Phospholipid-transporting ATPase ABCA1 (Abca1), Mus musculus

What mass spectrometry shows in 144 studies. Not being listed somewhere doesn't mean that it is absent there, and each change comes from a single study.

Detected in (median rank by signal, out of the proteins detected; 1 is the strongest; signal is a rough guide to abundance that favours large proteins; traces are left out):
- fetal liver HSPCs: rank 410 of 3800 (1 study)
- N9 microglia: rank 700 of 6300 (1 study)
- cortical astrocytes: rank 720 of 6500 (1 study)
- podocytes: rank 860 of 7400 (1 study)
- testis: rank 870 of 7200 (3 studies, 790 to 4000)
- cerebral microvessels: rank 920 of 2300 (1 study)
- preosteoclasts: rank 1500 of 5600 (1 study)
- hepatocytes: rank 1800 of 7100 (2 studies, 1400 to 2300)
- visceral adipose tissue: rank 2100 of 8700 (1 study)
- lymph node fibroblastic reticular cells: rank 1200 of 2800 (1 study)
- subcutaneous adipose tissue: rank 2300 of 8700 (1 study)
- NSC-34 cells: rank 2300 of 6300 (1 study)
- thalamus: rank 2700 of 8800 (1 study)
- immortalized bone marrow-derived macrophages: rank 2200 of 5100 (1 study)
- bone marrow-derived macrophages: rank 2700 of 7000 (4 studies, 1400 to 5600)
- brown adipose tissue: rank 2200 of 4700 (3 studies, 1400 to 3100)
- cortex: rank 2700 of 6700 (1 study)
- liver: rank 2600 of 5700 (45 studies, middle half 1900 to 3400)
- gonadal white adipocytes: rank 3000 of 7600 (1 study)
- striatum: rank 3000 of 7700 (2 studies, 2900 to 3100)
- liver sinusoidal endothelial cells: rank 2900 of 6500 (1 study)
- astrocytes: rank 3000 of 6800 (2 studies, 2200 to 3700)
- alveolar macrophages: rank 2300 of 4000 (1 study)
- spinal cord macrophages: rank 3400 of 8400 (1 study)
- ovary: rank 3100 of 6900 (2 studies, 1900 to 4200)
- epididymal white adipose tissue: rank 3100 of 6700 (2 studies, 2500 to 3600)
- immortalized macrophages: rank 2800 of 4900 (1 study)
- gonadal adipose tissue: rank 3200 of 6400 (1 study)
- peritoneal macrophages: rank 3300 of 6800 (1 study)
- microglia: rank 3300 of 6700 (4 studies, 1600 to 4700)
- cortico-hippocampal neurons: rank 2600 of 4000 (1 study)
- lung: rank 3400 of 6600 (7 studies, 1900 to 4800)
- quadriceps muscle: rank 2700 of 4000 (1 study)
- forebrain: rank 3700 of 7600 (1 study)
- brain endothelial cells: rank 3500 of 6400 (2 studies, 2300 to 4700)
- cultured microglia: rank 3700 of 7000 (1 study)
- brain: rank 3700 of 6900 (13 studies, middle half 2400 to 4100)
- hippocampus: rank 3700 of 6800 (5 studies, 2300 to 4700)
- cortical cultures: rank 2900 of 4200 (1 study)
- corpus callosum: rank 3000 of 4500 (1 study)
- subcutaneous white adipose tissue: rank 3500 of 6100 (3 studies, 3500 to 3900)
- IMG microglial cells: rank 4300 of 8300 (1 study)
- cerebellum: rank 3800 of 6600 (3 studies, 3500 to 4700)
- hippocampal neurons: rank 4100 of 7300 (2 studies, 4000 to 4100)
- Hepa 1-6 cells: rank 4500 of 7800 (1 study)
- adipose tissue: rank 4100 of 6500 (1 study)
- cerebral cortex: rank 4400 of 7200 (3 studies, 3700 to 4500)
- dorsal root ganglion: rank 4900 of 8800 (2 studies, 4800 to 5100)
- kidney: rank 4700 of 7900 (3 studies, 2500 to 4800)
- Th17 cells: rank 4200 of 6000 (1 study)
- embryo head: rank 4700 of 7400 (1 study)
- spleen: rank 5100 of 7600 (2 studies, 4600 to 5500)
- pancreas: rank 5200 of 7900 (1 study)
- hepatoma cells: rank 5700 of 8600 (1 study)
- BV-2 cells: rank 5600 of 8100 (1 study)
- pancreatic islets: rank 5700 of 8500 (2 studies, 5700 to 5800)

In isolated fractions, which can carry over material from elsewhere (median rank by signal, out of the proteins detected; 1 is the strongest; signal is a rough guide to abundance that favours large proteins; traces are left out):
- embryonic stem cells, cell surface: rank 100 of 1000 (1 study)
- cortical neurons, membranes: rank 540 of 1900 (1 study)
- inferior colliculus, synaptosome-enriched P2 fraction: rank 950 of 4700 (1 study)
- brain, membranes: rank 960 of 4300 (2 studies, 580 to 1400)
- bone marrow, membranes: rank 1700 of 8900 (1 study)

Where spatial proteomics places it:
- plasma membrane: liver, E14TG2a cells

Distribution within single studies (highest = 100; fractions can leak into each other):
- liver 100, brain 38, kidney 27
- cultured microglia 100, BV-2 cells 27, microglia 13
- liver 100, brain 63, kidney 37

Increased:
- high-fat diet vs normal chow diet [aorta arch of adult male Ldlr-/- mice]: quantified only in High-fat diet (n=5)
- Compound 27 Elovl1 inhibitor (5 days) vs vehicle [cytoplasmic fraction of bone marrow cells from INR leukemic mice co-cultured with bone marrow endothelial cells]: 1.8× (n=3)
- Compound 27 Elovl1 inhibitor (7 days) vs vehicle [membrane fraction of bone marrow cells from INR leukemic mice co-cultured with bone marrow endothelial cells]: 2.7× (n=3)
- Citrobacter rodentium infection (14 days) vs uninfected, in epithelial Dhps-deleted mice [isolated colonic epithelial cells of mice]: quantified only in Dhps KO infected (n=3)
- epithelial Dhps deletion vs floxed control, both infected with Citrobacter rodentium [isolated colonic epithelial cells of mice]: quantified only in Dhps KO infected (n=3)
- wild-type C. rodentium-attached cells (6 dpi) vs uninfected [EpCAM+ colonic epithelial cells sorted from distal colon of C57BL/6 mice]: 5.4× (n=3)
- CRM12 C. rodentium-attached cells (6 dpi) vs uninfected [EpCAM+ colonic epithelial cells sorted from distal colon of C57BL/6 mice]: 8.2× (n=3)
- C. rodentium-attached vs non-attached cells, wild-type infection at 6 dpi [EpCAM+ colonic epithelial cells sorted from distal colon of C57BL/6 mice]: 2.1× (n=3)
- C. rodentium-attached vs non-attached cells, CRM12 infection at 6 dpi [EpCAM+ colonic epithelial cells sorted from distal colon of C57BL/6 mice]: 2.6× (n=3)
- spared nerve injury vs sham, 7 days after surgery [L3-5 dorsal root ganglia of 12-week-old male mice]: 1.5× (n=6)
- spared nerve injury vs sham, 10 days after surgery [L3-5 dorsal root ganglia of 12-week-old female mice]: 1.5× (n=6)
- spared nerve injury vs sham, 14 days after surgery [L3-5 dorsal root ganglia of 4-week-old female mice]: 1.5× (n=5)
- spared nerve injury vs sham, 14 days after surgery [L3-5 dorsal root ganglia of 12-week-old female mice]: 1.5× (n=5)
- CYLD-deficient vs wild-type, day 3 of reprogramming [mouse embryonic fibroblasts and early iPSC colonies during reprogramming with Yamanaka factors]: 2.5× (n=3)
- LPS (24 h) vs untreated, in wild type cells [immortalized adult-derived mouse microglial (IMG) cells]: 1.9× (n=3)
- LPS (24 h) vs untreated, in Kdm5b knockout cells [immortalized adult-derived mouse microglial (IMG) cells]: 1.5× (n=3)
- wild-type Citrobacter rodentium infection vs uninfected [intestinal epithelial cells isolated from the colon of mice]: 26× (n=2)
- IL-4 vs untreated [cultured primary mouse mast cells]: 5.3× (n=4)
- IgE and IL-4 vs untreated [cultured primary mouse mast cells]: 5.9× (n=4)
- IL-4 and IL-33 vs untreated [cultured primary mouse mast cells]: 4.4× (n=4)
- IgE, IL-4 and IL-33 vs untreated [cultured primary mouse mast cells]: 4.8× (n=4)
- RANKL vs no RANKL, both with M-CSF and arginine [preosteoclasts derived from mouse bone marrow cells cultured with M-CSF]: 1.6× (n=4)
- spared nerve injury vs sham surgery, 7 days after [sciatic nerve of 4-week-old female mice]: 2.6× (n=6)
- spared nerve injury vs sham surgery, 14 days after [sciatic nerve of 4-week-old female mice]: 2.6× (n=5)
- spared nerve injury vs sham surgery, 7 days after [sciatic nerve of 12-week-old male mice]: 2.1× (n=6)
- spared nerve injury vs sham surgery, 7 days after [sciatic nerve of 4-week-old male mice]: 2.3× (n=6)
- spared nerve injury vs sham surgery, 14 days after [sciatic nerve of 4-week-old male mice]: 3.2× (n=6)
- glutamatergic neuron-specific Fbxo7 knockout vs wild type [synaptic membrane fraction from striatum of mice]: 3.3× (n=3)
- Mov10l1 conditional knockout vs littermate control [testes of adult mice]: 3.4× (n=5)

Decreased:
- obese vs lean mice, ultracentrifugation-isolated AdEVs [adipocyte-derived extracellular vesicles from epididymal white adipose tissue of male C57BL/6J mice, isolated by ultracentrifugation]: 1.5× (n=4)
- activated vs naive [primary B cells from mouse lymph nodes]: quantified only in Naive (n=3)
- LPS and IL-4 (24 h) vs naive [CD19+ B cells sorted from lymph nodes of adult C57BL/6 mice]: quantified only in naive (n=3)
- oxaliplatin (50 uM, 48 h) vs vehicle [cultured dorsal root ganglion explants of adult wild-type mice]: 1.6× (n=4)
- LPS (6 h) vs untreated, in MARCKS knockout cells [immortalized mouse macrophages with CRISPR MARCKS knockout]: 1.5× (n=3)
- 32 °C vs 37 °C, both in 350 mOsm/l medium [quiescent primary lung fibroblasts from mice, grown to confluence in culture]: 2.1× (n=2)
- poly(I:C) (10 µg/ml, 24 h) vs untrained [macrophages differentiated in culture from mouse Hoxb8 progenitors with M-CSF]: 1.7× (n=4)
- APP NL-G-F knock-in vs wild type, 12 months old [CD11b-positive microglia isolated from cerebrum of mice]: 1.9× (n=3)
- zygotene vs leptotene spermatocytes [sorted male germ cells from mouse testis]: quantified only in Leptotene (n=3)

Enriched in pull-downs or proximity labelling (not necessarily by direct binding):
- FZD4-BioID pull-down vs GFP-BioID pull-down [streptavidin pull-downs of V5-FZD4-BioID from mouse bEnd.3 brain endothelial cells vs streptavidin pull-downs of GFP-BioID from mouse bEnd.3 brain endothelial cells]: 7.3× (n=2)

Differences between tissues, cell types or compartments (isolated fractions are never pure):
- brain capillary fraction vs whole brain lysate [Mus musculus]: 5.4× higher (n=4)
- kidney vs brain [Mus musculus]: 1.4× lower (n=2)
- kidney vs brain [Mus musculus]: 1.7× lower (n=2)
- kidney vs liver, ZT7 [Mus musculus nuclear extract]: quantified only in Liver ZT7 (n=3)
- liver vs brain [Mus musculus]: 2.6× higher (n=2)
- liver vs brain [Mus musculus]: 1.6× higher (n=2)

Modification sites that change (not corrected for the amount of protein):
- S1145 phosphorylation (P41233): chronic insulin vs untreated, both insulin-stimulated [mouse 3T3-L1 adipocytes differentiated in culture]: 4.3× lower (n=4)